**Bacteroides thetaiotaomicron rpe (Ribulose-phosphate 3-epimerase (EC 5.1.3.1))**

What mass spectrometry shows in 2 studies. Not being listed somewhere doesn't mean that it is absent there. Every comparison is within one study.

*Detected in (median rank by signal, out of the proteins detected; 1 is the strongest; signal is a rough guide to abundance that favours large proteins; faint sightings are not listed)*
• cultured cells — rank 990 of 2200 (1 study)

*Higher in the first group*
• Bacteroides thetaiotaomicron VPI-5482 cultures in minimal medium; egg-white protein vs yeast protein as sole carbon source: 3.1x (n=4)
• whole cells of Bacteroides thetaiotaomicron VPI-5482; BT1221 (G6PDH) deletion vs wild type: 1.6x (n=6)